## NP_001182437.1 glycogen, Sus scrofa

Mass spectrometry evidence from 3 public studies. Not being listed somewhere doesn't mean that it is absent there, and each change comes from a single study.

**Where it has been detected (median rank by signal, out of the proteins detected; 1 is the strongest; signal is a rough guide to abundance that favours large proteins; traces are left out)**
• skeletal muscle (thigh)  rank 180 of 1700 (1 study)
• skeletal muscle  rank 200 of 1800 (2 studies)
• biceps femoris muscle  rank 150 of 910 (1 study)
• skeletal muscle (upper arm)  rank 200 of 1600 (1 study)
• triceps brachii muscle  rank 160 of 950 (1 study)
• heart  rank 440 of 1300 (2 studies, 400 to 480)
• muscle satellite cells  rank 840 of 2700 (1 study)

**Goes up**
• differentiated vs proliferating, DMD, in satellite cells isolated from skeletal muscle of 3-day-old pigs and expanded in culture: 2x (n=4)